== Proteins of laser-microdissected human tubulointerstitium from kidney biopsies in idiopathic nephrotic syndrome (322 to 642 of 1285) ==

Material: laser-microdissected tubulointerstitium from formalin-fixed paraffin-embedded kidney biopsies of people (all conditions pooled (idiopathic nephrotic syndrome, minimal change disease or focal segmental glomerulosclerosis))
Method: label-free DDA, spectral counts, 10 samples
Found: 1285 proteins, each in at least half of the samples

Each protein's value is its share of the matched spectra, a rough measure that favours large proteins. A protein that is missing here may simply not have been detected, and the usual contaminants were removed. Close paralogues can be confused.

Rank,Gene,Protein name,Amount (%)
322,CTNNA1,Catenin alpha-1,0.086
323,HNRNPH1,Heterogeneous nuclear ribonucleoprotein H,0.086
324,ADH5,Alcohol dehydrogenase class-3,0.086
325,FTH1,Ferritin heavy chain,0.085
326,CAPZB,F-actin-capping protein subunit beta,0.085
327,PSMA5,Proteasome subunit alpha type-5,0.085
328,QDPR,Dihydropteridine reductase,0.085
329,TALDO1,Transaldolase,0.085
330,TXN,Thioredoxin,0.084
331,CALR,Calreticulin,0.084
332,IDH1,Isocitrate dehydrogenase [NADP] cytoplasmic,0.084
333,CMBL,Carboxymethylenebutenolidase homolog,0.084
334,DLD,"Dihydrolipoyl dehydrogenase, mitochondrial",0.084
335,GALK1,Galactokinase,0.084
336,PDIA6,Protein disulfide-isomerase A6,0.083
337,GRHPR,Glyoxylate reductase/hydroxypyruvate reductase,0.083
338,IMMT,MICOS complex subunit MIC60,0.082
339,GGH,Gamma-glutamyl hydrolase,0.082
340,TUBB,Tubulin beta chain,0.082
341,GGCT,Gamma-glutamylcyclotransferase,0.082
342,PRKCSH,Glucosidase 2 subunit beta,0.082
343,RPN1,Dolichyl-diphosphooligosaccharide--protein glycosyltransferase subunit 1,0.081
344,DHX9,ATP-dependent RNA helicase A,0.081
345,RPLP0,Large ribosomal subunit protein uL10,0.08
346,ACADS,"Short-chain specific acyl-CoA dehydrogenase, mitochondrial",0.08
347,TINAGL1,Tubulointerstitial nephritis antigen-like,0.08
348,FABP1,"Fatty acid-binding protein, liver",0.08
349,CAP1,Adenylyl cyclase-associated protein 1,0.08
350,NDUFS3,"NADH dehydrogenase [ubiquinone] iron-sulfur protein 3, mitochondrial",0.079
351,RPL12,Large ribosomal subunit protein uL11,0.079
352,CYCS,Cytochrome c,0.079
353,RBP4,Retinol-binding protein 4,0.079
354,PSAP,Prosaposin,0.079
355,PGAM1,Phosphoglycerate mutase 1,0.079
356,ANXA11,Annexin A11,0.079
357,CANX,Calnexin,0.078
358,COL4A1,Collagen alpha-1(IV) chain,0.078
359,AP1B1,AP-1 complex subunit beta-1,0.078
360,ECM1,Extracellular matrix protein 1,0.078
361,RPL7A,Large ribosomal subunit protein eL8,0.078
362,CTSB,Cathepsin B,0.078
363,MTARC2,Mitochondrial amidoxime reducing component 2,0.078
364,NDUFS2,"NADH dehydrogenase [ubiquinone] iron-sulfur protein 2, mitochondrial",0.077
365,AMBP,Protein AMBP,0.077
366,VPS35,Vacuolar protein sorting-associated protein 35,0.077
367,DDX17,Probable ATP-dependent RNA helicase DDX17,0.076
368,NIPSNAP1,Protein NipSnap homolog 1,0.076
369,GK,Glycerol kinase,0.076
370,YWHAZ,14-3-3 protein zeta/delta,0.076
371,VDAC2,Non-selective voltage-gated ion channel VDAC2,0.076
372,GSTO1,Glutathione S-transferase omega-1,0.076
373,AOC3,Amine oxidase [copper-containing] 3,0.076
374,HNRNPR,Heterogeneous nuclear ribonucleoprotein R,0.075
375,FTL,Ferritin light chain,0.075
376,MT-CO2,Cytochrome c oxidase subunit 2,0.075
377,SHMT2,"Serine hydroxymethyltransferase, mitochondrial",0.075
378,HNRNPA3,Heterogeneous nuclear ribonucleoprotein A3,0.075
379,UQCRFS1,"Cytochrome b-c1 complex subunit Rieske, mitochondrial",0.074
380,CKB,Creatine kinase B-type,0.074
381,MCCC2,"Methylcrotonoyl-CoA carboxylase beta chain, mitochondrial",0.073
382,SDR9C7,Short-chain dehydrogenase/reductase family 9C member 7,0.073
383,HP,Haptoglobin,0.073
384,TNC,Tenascin,0.073
385,CALM1,Calmodulin-1,0.073
386,RBMX,"RNA-binding motif protein, X chromosome",0.073
387,APEH,Acylamino-acid-releasing enzyme,0.072
388,GLS,"Glutaminase kidney isoform, mitochondrial",0.072
389,FGA,Fibrinogen alpha chain,0.072
390,ASL,Argininosuccinate lyase,0.072
391,RPL10A,Large ribosomal subunit protein uL1,0.072
392,TRAP1,"Heat shock protein 75 kDa, mitochondrial",0.071
393,PSAT1,Phosphoserine aminotransferase,0.071
394,RPL7,Large ribosomal subunit protein uL30,0.071
395,ECHDC2,"Enoyl-CoA hydratase domain-containing protein 2, mitochondrial",0.071
396,HOGA1,"4-hydroxy-2-oxoglutarate aldolase, mitochondrial",0.07
397,GSS,Glutathione synthetase,0.07
398,AK3,"GTP:AMP phosphotransferase AK3, mitochondrial",0.07
399,YWHAB,14-3-3 protein beta/alpha,0.069
400,EEF1G,Elongation factor 1-gamma,0.069
401,SRSF6,Serine/arginine-rich splicing factor 6,0.069
402,MIF,Macrophage migration inhibitory factor,0.069
403,RAB7A,Ras-related protein Rab-7a,0.069
404,HPD,4-hydroxyphenylpyruvate dioxygenase,0.068
405,ANXA7,Annexin A7,0.068
406,CFL1,Cofilin-1,0.068
407,SLC3A2,Amino acid transporter heavy chain SLC3A2,0.068
408,CCT5,T-complex protein 1 subunit epsilon,0.068
409,DHRS4,Dehydrogenase/reductase SDR family member 4,0.068
410,S100A14,Protein S100-A14,0.067
411,BGN,Biglycan,0.067
412,AKR1C3,Aldo-keto reductase family 1 member C3,0.067
413,RPL13,Large ribosomal subunit protein eL13,0.067
414,GNB1,Guanine nucleotide-binding protein G(I)/G(S)/G(T) subunit beta-1,0.067
415,UGT1A6,UDP-glucuronosyltransferase 1A6,0.067
416,PSMB1,Proteasome subunit beta type-1,0.067
417,APOD,Apolipoprotein D,0.067
418,TPM3,Tropomyosin alpha-3 chain,0.066
419,NAT8,N-acetyltransferase 8,0.066
420,DDX39B,Spliceosome RNA helicase DDX39B,0.066
421,PSMA3,Proteasome subunit alpha type-3,0.066
422,XRCC6,X-ray repair cross-complementing protein 6,0.066
423,WDR1,WD repeat-containing protein 1,0.066
424,PCYOX1,Prenylcysteine oxidase 1,0.065
425,LAMP1,Lysosome-associated membrane glycoprotein 1,0.065
426,HIBADH,"3-hydroxyisobutyrate dehydrogenase, mitochondrial",0.065
427,PSME1,Proteasome activator complex subunit 1,0.065
428,ILF3,Interleukin enhancer-binding factor 3,0.065
429,RPS19,Small ribosomal subunit protein eS19,0.065
430,ATP5F1C,"ATP synthase F(1) complex subunit gamma, mitochondrial",0.065
431,SERPINC1,Antithrombin-III,0.065
432,TAGLN,Transgelin,0.064
433,SLC25A13,"Electrogenic aspartate/glutamate antiporter SLC25A13, mitochondrial",0.064
434,ALAD,Delta-aminolevulinic acid dehydratase,0.064
435,RPLP2,Large ribosomal subunit protein P2,0.064
436,RENBP,N-acylglucosamine 2-epimerase,0.064
437,MYO6,Unconventional myosin-VI,0.063
438,SFXN1,Sideroflexin-1,0.063
439,MYH11,Myosin-11,0.063
440,SRSF2,Serine/arginine-rich splicing factor 2,0.063
441,LGALS1,Galectin-1,0.063
442,ATP5PD,"ATP synthase peripheral stalk subunit d, mitochondrial",0.063
443,DNPH1,5-hydroxymethyl-dUMP N-hydrolase,0.063
444,MAPK1,Mitogen-activated protein kinase 1,0.062
445,RPL15,Large ribosomal subunit protein eL15,0.062
446,HSD11B2,11-beta-hydroxysteroid dehydrogenase type 2,0.062
447,TPM1,Tropomyosin alpha-1 chain,0.062
448,CYB5A,Cytochrome b5,0.062
449,CCT6A,T-complex protein 1 subunit zeta,0.062
450,BBOX1,Gamma-butyrobetaine dioxygenase,0.062
451,ALDH3A2,Aldehyde dehydrogenase family 3 member A2,0.062
452,HPX,Hemopexin,0.062
453,GATD3,"Glutamine amidotransferase-like class 1 domain-containing protein 3, mitochondrial",0.062
454,AKR1B1,Aldo-keto reductase family 1 member B1,0.062
455,NME2P1,Putative nucleoside diphosphate kinase,0.062
456,PPIB,Peptidyl-prolyl cis-trans isomerase B,0.061
457,AUH,"Methylglutaconyl-CoA hydratase, mitochondrial",0.061
458,RPS13,Small ribosomal subunit protein uS15,0.061
459,ZG16B,Pancreatic adenocarcinoma up-regulated factor,0.061
460,LONP1,"Lon protease homolog, mitochondrial",0.06
461,PSMA1,Proteasome subunit alpha type-1,0.06
462,ARF1,ADP-ribosylation factor 1,0.06
463,SERPINB7,Serpin B7,0.06
464,IVD,"Isovaleryl-CoA dehydrogenase, mitochondrial",0.06
465,RPL10,Large ribosomal subunit protein uL16,0.06
466,MYLK,"Myosin light chain kinase, smooth muscle",0.06
467,ACAA1,"3-ketoacyl-CoA thiolase, peroxisomal",0.06
468,GBE1,"1,4-alpha-glucan-branching enzyme",0.06
469,NIT2,Omega-amidase NIT2,0.06
470,HARS1,"Histidine--tRNA ligase, cytoplasmic",0.059
471,ARHGDIA,Rho GDP-dissociation inhibitor 1,0.059
472,GGT5,Glutathione hydrolase 5 proenzyme,0.059
473,NQO2,Ribosyldihydronicotinamide dehydrogenase [quinone],0.058
474,SARDH,"Sarcosine dehydrogenase, mitochondrial",0.058
475,CLIC1,Chloride intracellular channel protein 1,0.058
476,RPL23,Large ribosomal subunit protein uL14,0.058
477,RPS15A,Small ribosomal subunit protein uS8,0.058
478,PRODH2,Hydroxyproline dehydrogenase,0.058
479,SLC25A3,Solute carrier family 25 member 3,0.058
480,ARF4,ADP-ribosylation factor 4,0.057
481,GALM,Galactose mutarotase,0.057
482,PLG,Plasminogen,0.057
483,RPS18,Small ribosomal subunit protein uS13,0.057
484,TNS1,Tensin-1,0.057
485,VIL1,Villin-1,0.057
486,ALDH1B1,"Aldehyde dehydrogenase X, mitochondrial",0.057
487,ACTR3,Actin-related protein 3,0.057
488,EPS8L2,Epidermal growth factor receptor kinase substrate 8-like protein 2,0.056
489,HADH,"Hydroxyacyl-coenzyme A dehydrogenase, mitochondrial",0.056
490,EIF5A,Eukaryotic translation initiation factor 5A-1,0.056
491,OGDHL,"2-oxoglutarate dehydrogenase-like, mitochondrial",0.056
492,FAH,Fumarylacetoacetase,0.056
493,ST13P5,Putative protein FAM10A5,0.056
494,ABHD14B,Putative protein-lysine deacylase ABHD14B,0.056
495,C9,Complement component C9,0.056
496,PDIA4,Protein disulfide-isomerase A4,0.055
497,MATR3,Matrin-3,0.055
498,RPL24,Large ribosomal subunit protein eL24,0.055
499,SNX3,Sorting nexin-3,0.055
500,RPL27A,Large ribosomal subunit protein uL15,0.055
501,AP2A2,AP-2 complex subunit alpha-2,0.055
502,DDOST,Dolichyl-diphosphooligosaccharide--protein glycosyltransferase 48 kDa subunit,0.055
503,HMGCS2,"Hydroxymethylglutaryl-CoA synthase, mitochondrial",0.055
504,EPHX1,Epoxide hydrolase 1,0.054
505,GM2A,Ganglioside GM2 activator,0.054
506,CSTB,Cystatin-B,0.054
507,COPB2,Coatomer subunit beta',0.054
508,SOD2,"Superoxide dismutase [Mn], mitochondrial",0.054
509,CAPNS1,Calpain small subunit 1,0.054
510,SLC25A11,Mitochondrial 2-oxoglutarate/malate carrier protein,0.054
511,COX6B1,Cytochrome c oxidase subunit 6B1,0.053
512,ACADSB,"Short/branched chain specific acyl-CoA dehydrogenase, mitochondrial",0.053
513,GPX1,Glutathione peroxidase 1,0.053
514,SOD1,Superoxide dismutase [Cu-Zn],0.053
515,HP1BP3,Heterochromatin protein 1-binding protein 3,0.053
516,SET,Protein SET,0.053
517,HEXB,Beta-hexosaminidase subunit beta,0.053
518,CSRP1,Cysteine and glycine-rich protein 1,0.052
519,IQGAP2,Ras GTPase-activating-like protein IQGAP2,0.052
520,BHMT2,S-methylmethionine--homocysteine S-methyltransferase BHMT2,0.052
521,ANXA3,Annexin A3,0.052
522,PAH,Phenylalanine-4-hydroxylase,0.052
523,CAPN2,Calpain-2 catalytic subunit,0.052
524,C4A,Complement C4-A,0.052
525,LGALS3,Galectin-3,0.052
526,SNRPB,Small nuclear ribonucleoprotein-associated proteins B and B',0.052
527,CPNE3,Copine-3,0.052
528,S100A6,Protein S100-A6,0.052
529,COTL1,Coactosin-like protein,0.052
530,KRT7,"Keratin, type II cytoskeletal 7",0.051
531,RPS14,Small ribosomal subunit protein uS11,0.051
532,TGFBI,Transforming growth factor-beta-induced protein ig-h3,0.051
533,RPS9,Small ribosomal subunit protein uS4,0.051
534,ASPDH,Aspartate dehydrogenase domain-containing protein,0.051
535,XRCC5,X-ray repair cross-complementing protein 5,0.051
536,NAPRT,Nicotinate phosphoribosyltransferase,0.05
537,KCTD12,BTB/POZ domain-containing protein KCTD12,0.05
538,MAOA,Amine oxidase [flavin-containing] A,0.05
539,PGRMC1,Membrane-associated progesterone receptor component 1,0.05
540,CYB5R1,NADH-cytochrome b5 reductase 1,0.05
541,KHSRP,Far upstream element-binding protein 2,0.05
542,SUOX,"Sulfite oxidase, mitochondrial",0.05
543,H1-0,Histone H1.0,0.05
544,UQCRB,Cytochrome b-c1 complex subunit 7,0.049
545,RAN,GTP-binding nuclear protein Ran,0.049
546,CS,"Citrate synthase, mitochondrial",0.049
547,CCT4,T-complex protein 1 subunit delta,0.049
548,PSMB5,Proteasome subunit beta type-5,0.049
549,CRYM,Ketimine reductase mu-crystallin,0.049
550,ARPC4,Actin-related protein 2/3 complex subunit 4,0.049
551,NME1,Nucleoside diphosphate kinase A,0.049
552,PHGDH,D-3-phosphoglycerate dehydrogenase,0.049
553,CTNNB1,Catenin beta-1,0.049
554,AFG3L2,Mitochondrial inner membrane m-AAA protease component AFG3L2,0.049
555,PSMA6,Proteasome subunit alpha type-6,0.048
556,EIF2S1,Eukaryotic translation initiation factor 2 subunit 1,0.048
557,GLRX,Glutaredoxin-1,0.048
558,PSMA4,Proteasome subunit alpha type-4,0.048
559,ITGB1,Integrin beta-1,0.048
560,PRKDC,DNA-dependent protein kinase catalytic subunit,0.048
561,DARS1,"Aspartate--tRNA ligase, cytoplasmic",0.048
562,TUBA4A,Tubulin alpha-4A chain,0.048
563,MCCC1,"Methylcrotonoyl-CoA carboxylase subunit alpha, mitochondrial",0.047
564,APRT,Adenine phosphoribosyltransferase,0.047
565,ELAVL1,ELAV-like protein 1,0.047
566,PGD,"6-phosphogluconate dehydrogenase, decarboxylating",0.047
567,FUBP1,Far upstream element-binding protein 1,0.047
568,PGM2,Phosphopentomutase,0.047
569,AGXT2,"Alanine--glyoxylate aminotransferase 2, mitochondrial",0.047
570,ADD3,Gamma-adducin,0.047
571,PNPO,Pyridoxine-5'-phosphate oxidase,0.046
572,SLC25A4,ADP/ATP translocase 1,0.046
573,RPL5,Large ribosomal subunit protein uL18,0.046
574,RUVBL2,RuvB-like 2,0.046
575,RPS24,Small ribosomal subunit protein eS24,0.046
576,RPS12,Small ribosomal subunit protein eS12,0.046
577,CLTA,Clathrin light chain A,0.046
578,ECHDC1,Ethylmalonyl-CoA decarboxylase,0.045
579,EPB41L3,Band 4.1-like protein 3,0.045
580,HSD17B8,(3R)-3-hydroxyacyl-CoA dehydrogenase,0.045
581,TGM2,Protein-glutamine gamma-glutamyltransferase 2,0.045
582,VAT1,Synaptic vesicle membrane protein VAT-1 homolog,0.045
583,ESD,S-formylglutathione hydrolase,0.045
584,CTSZ,Cathepsin Z,0.044
585,GNAS,Guanine nucleotide-binding protein G(s) subunit alpha isoforms short,0.044
586,PACSIN2,Protein kinase C and casein kinase substrate in neurons protein 2,0.044
587,TOLLIP,Toll-interacting protein,0.044
588,GLO1,Lactoylglutathione lyase,0.044
589,CORO1B,Coronin-1B,0.044
590,PPA2,"Inorganic pyrophosphatase 2, mitochondrial",0.044
591,RPS25,Small ribosomal subunit protein eS25,0.044
592,SUCLG1,"Succinate--CoA ligase [ADP/GDP-forming] subunit alpha, mitochondrial",0.044
593,SPTBN2,"Spectrin beta chain, non-erythrocytic 2",0.044
594,EIF4A3,Eukaryotic initiation factor 4A-III,0.044
595,SERPINB6,Serpin B6,0.044
596,KNG1,Kininogen-1,0.043
597,HK1,Hexokinase-1,0.043
598,RTCB,RNA-splicing ligase RtcB homolog,0.043
599,NONO,Non-POU domain-containing octamer-binding protein,0.043
600,NDUFV2,"NADH dehydrogenase [ubiquinone] flavoprotein 2, mitochondrial",0.043
601,SLC4A4,Electrogenic sodium bicarbonate cotransporter 1,0.043
602,QPRT,Nicotinate-nucleotide pyrophosphorylase [carboxylating],0.043
603,RPL31,Large ribosomal subunit protein eL31,0.043
604,RPL17,Large ribosomal subunit protein uL22,0.043
605,TTR,Transthyretin,0.043
606,EHD4,EH domain-containing protein 4,0.043
607,LMNB1,Lamin-B1,0.042
608,TTC38,Tetratricopeptide repeat protein 38,0.042
609,PSMB6,Proteasome subunit beta type-6,0.042
610,MTCH2,Mitochondrial carrier homolog 2,0.042
611,HMGCL,"Hydroxymethylglutaryl-CoA lyase, mitochondrial",0.042
612,OPLAH,5-oxoprolinase,0.042
613,RBP5,Retinol-binding protein 5,0.042
614,ACOX2,Peroxisomal acyl-coenzyme A oxidase 2,0.042
615,NDUFA9,"NADH dehydrogenase [ubiquinone] 1 alpha subcomplex subunit 9, mitochondrial",0.042
616,HBD,Hemoglobin subunit delta,0.041
617,AP1G1,AP-1 complex subunit gamma-1,0.041
618,ATP6V1H,V-type proton ATPase subunit H,0.041
619,HNRNPD,Heterogeneous nuclear ribonucleoprotein D0,0.041
620,RPL35A,Large ribosomal subunit protein eL33,0.041
621,ADD1,Alpha-adducin,0.041
622,PYGB,"Glycogen phosphorylase, brain form",0.041
623,DBI,Acyl-CoA-binding protein,0.041
624,COPA,Coatomer subunit alpha,0.041
625,SEPTIN7,Septin-7,0.041
626,RRBP1,Ribosome-binding protein 1,0.04
627,CNP,"2',3'-cyclic-nucleotide 3'-phosphodiesterase",0.04
628,EEF1D,Elongation factor 1-delta,0.04
629,RAB5C,Ras-related protein Rab-5C,0.04
630,ATP6V1D,V-type proton ATPase subunit D,0.04
631,ANK3,Ankyrin-3,0.04
632,ACTR2,Actin-related protein 2,0.04
633,RPL27,Large ribosomal subunit protein eL27,0.04
634,RAP1B,Ras-related protein Rap-1b,0.04
635,CLIC4,Chloride intracellular channel protein 4,0.04
636,ARPC2,Actin-related protein 2/3 complex subunit 2,0.04
637,CPQ,Carboxypeptidase Q,0.04
638,NPM1,Nucleophosmin,0.04
639,ANP32A,Acidic leucine-rich nuclear phosphoprotein 32 family member A,0.039
640,CTSC,Dipeptidyl peptidase 1,0.039
641,CYP4A11,Cytochrome P450 4A11,0.039
642,LASP1,LIM and SH3 domain protein 1,0.039